## RHTO_03468 (50S ribosomal protein l1) in Rhodotorula toruloides

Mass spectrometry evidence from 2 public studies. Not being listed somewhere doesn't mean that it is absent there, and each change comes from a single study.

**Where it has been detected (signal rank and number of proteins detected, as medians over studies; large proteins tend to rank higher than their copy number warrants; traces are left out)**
• cultured cells	#1300 of 3000 (2 studies, 1200 to 1500)

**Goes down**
• xylose vs glucose as sole carbon source, in Rhodotorula toruloides CBS 14 cells grown in batch bioreactor cultures under nitrogen limitation: 1.6-fold (n=3)
• 120 h stationary phase vs 48 h exponential phase, in Rhodotorula toruloides cells grown on xylose in batch bioreactors: 2.4-fold (n=3)
• 168 h late stationary phase vs 48 h exponential phase, in Rhodotorula toruloides cells grown on xylose in batch bioreactors: 2.3-fold (n=3)